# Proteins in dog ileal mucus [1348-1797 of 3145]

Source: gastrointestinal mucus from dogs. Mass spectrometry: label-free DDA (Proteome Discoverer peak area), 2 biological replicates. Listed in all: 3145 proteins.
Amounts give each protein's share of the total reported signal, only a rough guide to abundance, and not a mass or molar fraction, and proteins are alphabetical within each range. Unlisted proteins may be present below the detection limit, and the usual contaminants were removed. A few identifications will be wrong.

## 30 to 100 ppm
A0A5F4BUQ1 (DHFR domain-containing protein); A0A5F4C2R6 (Ig-like domain-containing protein); A0A5F4C335 (Ig-like domain-containing protein); A0A5F4CLB9 (Ig-like domain-containing protein); A0A5F4D3E6 (Ig-like domain-containing protein); AARS1 (Alanyl-tRNA synthetase); ABCC2 (ATP binding cassette subfamily C member 2); ABCD3 (ATP binding cassette subfamily D member 3); ABCE1 (ATP binding cassette subfamily E member 1); ABHD16A (Abhydrolase domain containing 16A); ACOT11 (Acyl-CoA thioesterase 11); ACOT7 (Acyl-CoA thioesterase 7); ACSL1 (Acyl-CoA synthetase long chain family member 1); ACSS2 (Acyl-CoA synthetase short chain family member 2); AIMP2 (Uncharacterized protein); ALDH16A1 (Aldehyde dehydrogenase family 16 member A1); ALDH7A1 (Aldehyde dehydrogenase 7 family member A1); AP1M1 (AP-1 complex subunit mu-1); AP3B1 (AP-3 complex subunit beta).
ARFIP1 (ADP ribosylation factor interacting protein 1); ARHGAP17 (Rho GTPase activating protein 17); ARL8B (ADP ribosylation factor like GTPase 8B); AUH (AU RNA binding methylglutaconyl-CoA hydratase); B3GNT6 (Hexosyltransferase); BAG1 (BCL2 associated athanogene 1); BAIAP2L1 (BAI1 associated protein 2 like 1); C1H9orf64 (Queuosine salvage protein); CA13 (Carbonic anhydrase); CACYBP (Calcyclin binding protein); CAPG (Capping actin protein, gelsolin like); CAPN2 (Calpain 2); CAPRIN1 (Uncharacterized protein); CAST (Calpastatin); CD2AP (CD2 associated protein); CD36 (CD36 molecule); CES2 (Carboxylic ester hydrolase); CGREF1 (Uncharacterized protein); CIB1 (Calcium and integrin binding 1).
CLEC3B (C-type lectin domain family 3 member B); CNN2 (Calponin); COPS8 (CSN8_PSD8_EIF3K domain-containing protein); CRYBG1 (Crystallin beta-gamma domain containing 1); CSNK1A1 (Casein kinase 1 alpha 1); CUZD1 (CUB and zona pellucida like domains 1); CYFIP2 (Cytoplasmic FMR1 interacting protein 2); CYRIA (Family with sequence similarity 49 member A); DGKA (Diacylglycerol kinase); DNM1L (Dynamin 1 like); DPM1 (Dolichol-phosphate mannosyltransferase subunit 1); DPP3 (Dipeptidyl peptidase 3); EFCAB8 (EF-hand calcium binding domain 8); EIF2B2 (Eukaryotic translation initiation factor 2B subunit beta); EIF4E (Eukaryotic translation initiation factor 4E); EIF4G3 (Eukaryotic translation initiation factor 4 gamma 3); ELOC (Elongin C); ESPN (Espin); F11R (F11 receptor).
FAHD1 (Fumarylacetoacetate hydrolase domain containing 1); FAM3C (Family with sequence similarity 3 member C); FAM98B (Family with sequence similarity 98 member B); FGA (Fibrinogen alpha chain); FGB (Fibrinogen beta chain); FKBP3 (Peptidylprolyl isomerase); FKBP5 (Peptidylprolyl isomerase); FLII (FLII actin remodeling protein); GALM (Aldose 1-epimerase); GALNT6 (Polypeptide N-acetylgalactosaminyltransferase); GGT1 (Uncharacterized protein); GNPNAT1 (Glucosamine 6-phosphate N-acetyltransferase); GOLPH3 (Golgi phosphoprotein 3); GPHN (Molybdopterin molybdenumtransferase); GPS1 (G protein pathway suppressor 1); GSDMD (Gasdermin D); GSTM3 (Glutathione S-transferase); GZMB (Granzyme B); H1-0 (H1 histone family member 0).
HARS1 (Histidyl-tRNA synthetase); HMGCS1 (3-hydroxy-3-methylglutaryl coenzyme A synthase); HNF4G (Hepatocyte nuclear factor 4 gamma); HRAS (Uncharacterized protein); HSD11B2 (Hydroxysteroid 11-beta dehydrogenase 2); IDE (Insulin degrading enzyme); IDH3G (Isocitrate dehydrogenase); ITGA3 (Integrin subunit alpha 3); ITGAV (Integrin subunit alpha V); ITPA (Inosine triphosphate pyrophosphatase); J9P975 (Aminotran_1_2 domain-containing protein); KPNA1 (Importin subunit alpha); KPNA6 (Importin subunit alpha); LAMTOR3 (Late endosomal/lysosomal adaptor, MAPK and MTOR activator 3); LARP1 (La ribonucleoprotein domain family member 1); LARS1 (Leucyl-tRNA synthetase); LIMA1 (LIM domain and actin binding 1); LMNB2 (Lamin B2); LONP1 (Lon protease homolog, mitochondrial).
LSM6 (LSM6 homolog, U6 small nuclear RNA and mRNA degradation associated); LZTFL1 (Leucine zipper transcription factor like 1); MAPRE2 (Microtubule associated protein RP/EB family member 2); MAPRE3 (Microtubule associated protein RP/EB family member 3); MARS1 (Methionyl-tRNA synthetase); MESD (Mesoderm development LRP chaperone); MLYCD (Malonyl-CoA decarboxylase); MOB1A (MOB kinase activator 1A); MYO1F (Myosin IF); MYO5B (Myosin VB); NADSYN1 (Glutamine-dependent NAD(+) synthetase); NAGA (Alpha-galactosidase); NCLN (Nicalin); NDUFA6 (NADH:ubiquinone oxidoreductase subunit A6); NDUFAB1 (Acyl carrier protein); NDUFB11 (NADH:ubiquinone oxidoreductase subunit B11); NDUFB5 (NADH:ubiquinone oxidoreductase subunit B5); NOP58 (NOP58 ribonucleoprotein); NPLOC4 (NPL4 homolog, ubiquitin recognition factor).
NSFL1C (NSFL1 cofactor); NUDC (Nuclear distribution C, dynein complex regulator); NUDT4 (Nudix hydrolase 4); NUMA1 (Nuclear mitotic apparatus protein 1); OSBP (Oxysterol-binding protein); PAFAH2 (Platelet-activating factor acetylhydrolase); PBDC1 (Polysacc_synt_4 domain-containing protein); PCCB (Propionyl-CoA carboxylase subunit beta); PCYT2 (Phosphate cytidylyltransferase 2, ethanolamine); PDCD4 (Programmed cell death 4); PKP2 (Plakophilin 2); PKP3 (Plakophilin 3); PPM1G (Protein phosphatase, Mg2+/Mn2+ dependent 1G); PPP2R5C (Serine/threonine-protein phosphatase 2A 56 kDa regulatory subunit); PPP4C (Serine/threonine-protein phosphatase); PRKAG1 (Protein kinase AMP-activated non-catalytic subunit gamma 1); PRKG2 (cGMP-dependent protein kinase); PRMT5 (Protein arginine N-methyltransferase 5); PRRC1 (Proline rich coiled-coil 1).
PSMC4 (Proteasome 26S subunit, ATPase 4); PSMD1 (26S proteasome non-ATPase regulatory subunit 1); QARS1 (Glutaminyl-tRNA synthetase); RAB21 (RAB21, member RAS oncogene family); RAB27B (RAB27B, member RAS oncogene family); RALB (RAS like proto-oncogene B); RAP1GDS1 (Rap1 GTPase-GDP dissociation stimulator 1); RGN (Regucalcin); RPL5 (Ribosomal protein L5); RSU1 (Ras suppressor protein 1); SCCPDH (Saccharopine dehydrogenase (putative)); SCPEP1 (Carboxypeptidase); SELENOT (Selenoprotein T); SEPTIN11 (Septin 11); SERPINF2 (Serpin family F member 2); SF3A1 (Splicing factor 3a subunit 1); SLC25A1 (Solute carrier family 25 member 1); SLC25A12 (Solute carrier family 25 member 12); SLC34A2 (Solute carrier family 34 member 2).
SLC44A4 (Solute carrier family 44 member 4); SMC1A (Structural maintenance of chromosomes protein); SNX1 (Sorting nexin 1); SNX2 (Sorting nexin 2); SNX9 (Sorting nexin); SPCS1 (Signal peptidase complex subunit 1); SPCS2 (Signal peptidase complex subunit 2); SPTA1 (Spectrin alpha, erythrocytic 1); SSRP1 (FACT complex subunit SSRP1); STK24 (Serine/threonine kinase 24); STK26 (Serine/threonine kinase 26); STXBP2 (Syntaxin-binding protein 2); SUGCT (Succinyl-CoA:glutarate-CoA transferase); SUGT1 (SGT1 homolog, MIS12 kinetochore complex assembly cochaperone); SULT1C4 (Sulfotransferase); SUSD2 (Sushi domain containing 2); TGM2 (Transglutaminase 2); TIAL1 (TIA1 cytotoxic granule associated RNA binding protein like 1); TIMM44 (Mitochondrial import inner membrane translocase subunit TIM44).
TMX3 (Thioredoxin related transmembrane protein 3); TNPO2 (Transportin 2); TPP2 (Tripeptidyl peptidase 2); TRIM29 (Tripartite motif containing 29); TRPV4 (GLTP domain-containing protein); TSG101 (Tumor susceptibility 101); TSSK4 (Testis specific serine kinase 4); TTL (Tubulin tyrosine ligase); UBE2K (Ubiquitin conjugating enzyme E2 K); UCHL1 (Ubiquitin carboxyl-terminal hydrolase); VAPB (VAMP associated protein B and C); VARS1 (Valyl-tRNA synthetase); VPS26B (VPS26, retromer complex component B).

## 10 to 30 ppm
A0A5F4C494 (MICOS complex subunit); A0A5F4CBB9 (Uncharacterized protein); A0A5F4CBH3 (RRM domain-containing protein); A0A5F4D5S2 (Uncharacterized protein); A0A5F4DDG9 (Protein RER1); A1CF (APOBEC1 complementation factor); ABCC3 (ATP binding cassette subfamily C member 3); ABHD12 (Abhydrolase domain containing 12); ABHD3 (Abhydrolase domain containing 3); ABI1 (Abl interactor 1); ACSL3 (Acyl-CoA synthetase long chain family member 3); ACTR1B (Actin related protein 1B); ACY1 (M20_dimer domain-containing protein); ADAM10 (ADAM metallopeptidase domain 10); ADAP1 (ArfGAP with dual PH domains 1); ADD3 (Adducin 3); AIFM2 (Apoptosis inducing factor mitochondria associated 2); ALAD (Delta-aminolevulinic acid dehydratase).
ALG5 (ALG5 dolichyl-phosphate beta-glucosyltransferase); ANK3 (Ankyrin 3); API5 (Apoptosis inhibitor 5); ARMC10 (Armadillo repeat containing 10); ATG3 (Autophagy-related protein 3); ATG4B (Cysteine protease); ATP13A1 (Cation-transporting ATPase); ATP6V1H (V-type proton ATPase subunit H); ATXN10 (Ataxin 10); B4GALT1 (Beta-1,4-galactosyltransferase 1); BCKDHA (2-oxoisovalerate dehydrogenase subunit alpha); BCKDK (Protein-serine/threonine kinase); BCL2L15 (BCL2 like 15); BLVRB (Biliverdin reductase B); BRK1 (BRICK1 subunit of SCAR/WAVE actin nucleating complex); CALML4 (Calmodulin like 4); CAPN13 (Calpain 13); CASP4 (Uncharacterized protein).
CASP8 (Caspase 8); CBLIF (Cobalamin-binding intrinsic factor); CBX3 (Chromobox 3); CD302 (Uncharacterized protein); CDK5 (Cyclin dependent kinase 5); CFH (Uncharacterized protein); CISD2 (CDGSH iron sulfur domain 2); CLK1 (Peptidyl-prolyl cis-trans isomerase); CNP (2',3'-cyclic nucleotide 3' phosphodiesterase); COPS2 (COP9 signalosome subunit 2); COQ4 (Ubiquinone biosynthesis protein COQ4 homolog, mitochondrial); CP (Ceruloplasmin); CSNK2A2 (Casein kinase 2 alpha 2); CUL4A (Cullin 4A); CUL4B (Cullin 4B); CXADR (CXADR Ig-like cell adhesion molecule); CYGB (Cytoglobin); CYP20A1 (Cytochrome P450 family 20 subfamily A member 1).
DBT (Dihydrolipoamide acetyltransferase component of pyruvate dehydrogenase complex); DCUN1D1 (DCN1-like protein); DHDH (Trans-1,2-dihydrobenzene-1,2-diol dehydrogenase); DHFR (DHFR domain-containing protein); DHRS7B (Dehydrogenase/reductase 7B); DIAPH1 (Diaphanous related formin 1); DLA-79 (Ig-like domain-containing protein); DPYSL2 (Dihydropyrimidinase like 2); DUSP3 (Dual specificity protein phosphatase); DYNC1LI1 (Dynein cytoplasmic 1 light intermediate chain 1); DYNLT1 (Dynein light chain Tctex-type 1); EIF3F (Eukaryotic translation initiation factor 3 subunit F); EIF3G (Eukaryotic translation initiation factor 3 subunit G); EIF3K (Eukaryotic translation initiation factor 3 subunit K); EIF3M (Eukaryotic translation initiation factor 3 subunit M); EIF4G2 (Eukaryotic translation initiation factor 4 gamma 2); ELAVL2 (ELAV-like protein); ELOB (Elongin B).
EMC1 (ER membrane protein complex subunit 1); EMC2 (ER membrane protein complex subunit 2); EPB41L2 (Erythrocyte membrane protein band 4.1 like 2); ERO1A (Endoplasmic reticulum oxidoreductase 1 alpha); FABP3 (Fatty acid binding protein 3); FAF2 (Fas associated factor family member 2); FAM3B (Family with sequence similarity 3 member B); FARSB (Phenylalanyl-tRNA synthetase subunit beta); FBP2 (Fructose-bisphosphatase 2); FDFT1 (Farnesyl-diphosphate farnesyltransferase 1); FERMT3 (Fermitin family member 3); FGG (Fibrinogen gamma chain); FN1 (Fibronectin); FNTA (Farnesyltransferase, CAAX box, alpha); FOLH1 (Uncharacterized protein); FUT5 (Glyco_tran_10_N domain-containing protein); G3BP2 (G3BP stress granule assembly factor 2); GALNT12 (Polypeptide N-acetylgalactosaminyltransferase).
GALT (Galactose-1-phosphate uridylyltransferase); GBA (Glucosylceramidase); GBE1 (1,4-alpha-glucan branching enzyme 1); GBP1 (Guanylate binding protein 1); GFM1 (Elongation factor G, mitochondrial); GIPC2 (GIPC PDZ domain containing family member 2); GLYCTK (Glycerate kinase); GNAS (Guanine nucleotide-binding protein G(s) subunit alpha); GNS (N-acetylglucosamine-6-sulfatase); GPAT3 (Glycerol-3-phosphate acyltransferase 3); GRB2 (Growth factor receptor bound protein 2); GSS (Glutathione synthetase); GSTZ1 (Glutathione S-transferase zeta 1); GUCY2C (Guanylate cyclase); HACD3 (Very-long-chain (3R)-3-hydroxyacyl-CoA dehydratase); HAGH (Hydroxyacylglutathione hydrolase); HGS (Hepatocyte growth factor-regulated tyrosine kinase substrate); HM13 (Histocompatibility minor 13).
HMGCS2 (3-hydroxy-3-methylglutaryl coenzyme A synthase); HNRNPUL1 (Heterogeneous nuclear ribonucleoprotein U like 1); IARS1 (Isoleucyl-tRNA synthetase); IGF2BP3 (Insulin like growth factor 2 mRNA binding protein 3); IPO5 (Importin 5); ISG20 (Interferon stimulated exonuclease gene 20); ISOC1 (Isochorismatase domain containing 1); IST1 (IST1 factor associated with ESCRT-III); J9P1K6 (RRM domain-containing protein); J9P2T7 (Uncharacterized protein); KHSRP (KH-type splicing regulatory protein); LACTB (Lactamase beta); LACTB2 (Lactamase beta 2); LIN7C (Lin-7 homolog C, crumbs cell polarity complex component); LIPA (Lipase); LLGL2 (LLGL scribble cell polarity complex component 2); LMO7 (LIM domain 7); LOC100685620 (Alpha-1-acid glycoprotein).
LOC477699 (Uncharacterized protein); LOC489707 (Sulfotransferase); LOC609365 (Uncharacterized protein); LPGAT1 (Lysophosphatidylglycerol acyltransferase 1); LPP (LIM domain containing preferred translocation partner in lipoma); LPXN (Leupaxin); LRBA (LPS responsive beige-like anchor protein); LYPD8 (LY6/PLAUR domain containing 8); LYZ (Lysozyme); MAGT1 (Magnesium transporter 1); MAPK13 (Mitogen-activated protein kinase); MAPK9 (Mitogen-activated protein kinase); MAST3 (Microtubule associated serine/threonine kinase 3); MAST4 (Microtubule associated serine/threonine kinase family member 4); METTL26 (Methyltransferase like 26); METTL7B (Methyltransferase like 7B); MIA3 (MIA SH3 domain ER export factor 3); MMUT (Methylmalonyl-CoA mutase).
MOGS (Mannosyl-oligosaccharide glucosidase); MRPL15 (Mitochondrial ribosomal protein L15); MRPL37 (Mitochondrial ribosomal protein L37); MSRA (Methionine sulfoxide reductase A); MTA2 (Metastasis associated 1 family member 2); MTX1 (Metaxin 1); MTX2 (Metaxin 2); MYDGF (Myeloid derived growth factor); MYLK (Myosin light chain kinase); MYLK4 (Protein kinase domain-containing protein); MYO18A (Myosin XVIIIA); NAA15 (N(alpha)-acetyltransferase 15, NatA auxiliary subunit); NAMPT (Nicotinamide phosphoribosyltransferase); NAXE (NAD(P)H-hydrate epimerase); NDUFB9 (NADH:ubiquinone oxidoreductase subunit B9); NDUFS4 (NADH dehydrogenase [ubiquinone] iron-sulfur protein 4, mitochondrial); NDUFS6 (NADH:ubiquinone oxidoreductase subunit S6); NFS1 (Aminotran_5 domain-containing protein).
NIBAN2 (Niban apoptosis regulator 2); NIT2 (Nitrilase family member 2); NOP56 (NOP56 ribonucleoprotein); NRAS (Uncharacterized protein); NSDHL (NAD(P) dependent steroid dehydrogenase-like); NUCB2 (Nucleobindin 2); NUP133 (Nucleoporin 133); NUP210 (Nucleoporin 210); PABPC1L (Polyadenylate-binding protein); PAFAH1B3 (Platelet activating factor acetylhydrolase 1b catalytic subunit 3); PCCA (Propionyl-CoA carboxylase subunit alpha); PCYOX1 (Prenylcysteine oxidase 1); PDCD5 (Programmed cell death 5); PFDN2 (Prefoldin subunit 2); PLAA (Phospholipase A2 activating protein); PLEKHA6 (Pleckstrin homology domain containing A6); PLEKHA7 (Pleckstrin homology domain containing A7); PMPCB (Peptidase, mitochondrial processing beta subunit).
PNPT1 (Polyribonucleotide nucleotidyltransferase 1); POFUT1 (Protein O-fucosyltransferase 1); POLR2C (RNA polymerase II subunit C); PPM1A (Protein phosphatase, Mg2+/Mn2+ dependent 1A); PPP1R12A (Protein phosphatase 1 regulatory subunit); PPP1R13B (Protein phosphatase 1 regulatory subunit 13B); PPP3R1 (Uncharacterized protein); PPP6R3 (Protein phosphatase 6 regulatory subunit 3); PRKCD (Protein kinase C delta type); PRPS2 (Phosphoribosyl pyrophosphate synthetase 2); PSMD2 (26S proteasome non-ATPase regulatory subunit 2); PSMD5 (Uncharacterized protein); PSMD8 (Proteasome 26S subunit, non-ATPase 8); PTGES2 (Prostaglandin E synthase 2); PTPA (Serine/threonine-protein phosphatase 2A activator); PTPRF (Protein tyrosine phosphatase receptor type F); PTRH2 (Peptidyl-tRNA hydrolase 2); PURA (Purine rich element binding protein A).
RAB17 (RAB17, member RAS oncogene family); RAVER1 (Uncharacterized protein); RBM25 (RNA binding motif protein 25); RHEB (Ras homolog, mTORC1 binding); RMDN1 (Regulator of microtubule dynamics 1); RUVBL2 (RuvB-like helicase); SDHC (Succinate dehydrogenase complex subunit C); SDR16C5 (Short chain dehydrogenase/reductase family 16C member 5); SEC23IP (SEC23 interacting protein); SEC24B (SEC24 homolog B, COPII coat complex component); SEL1L (SEL1L adaptor subunit of ERAD E3 ubiquitin ligase); SERPING1 (Serpin family G member 1); SF3A3 (Matrin-type domain-containing protein); SLC22A4 (Solute carrier family 22 member 4); SLC37A4 (MFS domain-containing protein); SLC5A12 (Solute carrier family 5 member 12); SMAP1 (Small ArfGAP 1); SMARCC2 (SWI/SNF related, matrix associated, actin dependent regulator of chromatin subfamily c member 2).
SMC3 (Structural maintenance of chromosomes 3); SMDT1 (Single-pass membrane protein with aspartate rich tail 1); SNRPA1 (Small nuclear ribonucleoprotein polypeptide A'); SNRPB (Small nuclear ribonucleoprotein-associated protein); SNX3 (Sorting nexin 3); SOD1 (Superoxide dismutase); SORT1 (Sortilin); SRC (Tyrosine-protein kinase); SRP54 (Signal recognition particle 54 kDa protein); SRP68 (Signal recognition particle subunit SRP68); SRP72 (Signal recognition particle subunit SRP72); SRPRB (SRP receptor subunit beta); SRSF10 (Serine and arginine rich splicing factor 10); ST14 (Suppression of tumorigenicity 14); ST6GAL1 (ST6 beta-galactoside alpha-2,6-sialyltransferase 1); STAT3 (Signal transducer and activator of transcription); STK25 (Protein kinase domain-containing protein); STX7 (Syntaxin 7).
SUPT16H (SPT16 homolog, facilitates chromatin remodeling subunit); SUPT5H (Transcription elongation factor SPT5); SURF4 (Surfeit 4); SYPL1 (Synaptophysin like 1); TARS2 (Threonyl-tRNA synthetase 2, mitochondrial); TBC1D9B (TBC1 domain family member 9B); TBL2 (Transducin beta like 2); TJP1 (Tight junction protein ZO-1); TMED4 (Transmembrane p24 trafficking protein 4); TMED9 (Transmembrane p24 trafficking protein 9); TMEM120A (Transmembrane protein 120A); TMEM236 (Transmembrane protein 236); TMTC3 (Transmembrane O-mannosyltransferase targeting cadherins 3); TOP2B (DNA topoisomerase 2); TPR (Translocated promoter region, nuclear basket protein); TRAM1 (Translocating chain-associated membrane protein 1); TSPAN15 (Tetraspanin); TTLL12 (Tubulin tyrosine ligase like 12).
UFC1 (Ubiquitin-fold modifier conjugating enzyme 1); UNC45A (Unc-45 myosin chaperone A); UPF1 (UPF1 RNA helicase and ATPase); VAMP8 (Vesicle associated membrane protein 8); VIM (IF rod domain-containing protein); VMP1 (Vacuole membrane protein 1); VPS4A (Uncharacterized protein); VPS4B (Vacuolar protein sorting 4 homolog B); VRK1 (VRK serine/threonine kinase 1); XPO1 (Exportin 1); XRN2 (5'-3' exoribonuclease); YARS1 (Tyrosine--tRNA ligase); YES1 (Tyrosine-protein kinase); ZMPSTE24 (CAAX prenyl protease).